Title: STI1 domain-containing protein (LOC100785914) in Glycine max

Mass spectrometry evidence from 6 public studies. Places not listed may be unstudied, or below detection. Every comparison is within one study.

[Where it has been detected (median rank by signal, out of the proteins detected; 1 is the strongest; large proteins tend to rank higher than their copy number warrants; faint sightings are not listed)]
* root  rank 400 of 5500 (1 study)
* alternative protein food  rank 360 of 4300 (1 study)
* leaf  rank 850 of 7200 (1 study)
* tofu  rank 510 of 1300 (1 study)
* radicle  rank 860 of 3100 (1 study)
* seed  rank 940 of 3500 (1 study)